Title: Chaetomium thermophilum CTHT_0022690 – NADH-cytochrome b5 reductase

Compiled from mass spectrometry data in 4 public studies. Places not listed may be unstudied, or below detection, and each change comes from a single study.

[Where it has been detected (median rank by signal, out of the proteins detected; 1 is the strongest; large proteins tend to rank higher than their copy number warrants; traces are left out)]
• mycelium; no. 590 of 3700 (1 study)
• cultured cells; no. 740 of 5000 (1 study)

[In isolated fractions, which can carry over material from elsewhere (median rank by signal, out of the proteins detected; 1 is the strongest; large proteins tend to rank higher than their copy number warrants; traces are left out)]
• cultured cells, high-molecular-weight SEC fractions; no. 750 of 3000 (1 study)

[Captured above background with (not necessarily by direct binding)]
• anti-FLAG pull-downs from Chaetomium thermophilum membranes | SND3-TwinStrep/CCDC47-FLAG pull-down vs wild-type control pull-down | 2.7x (n=4)
• ribosome-pellet fraction of anti-FLAG pull-downs from Chaetomium thermophilum membranes | SND3-TwinStrep/CCDC47-FLAG pull-down vs wild-type control pull-down, both in the ribosome-pellet fraction | 2.9x (n=4)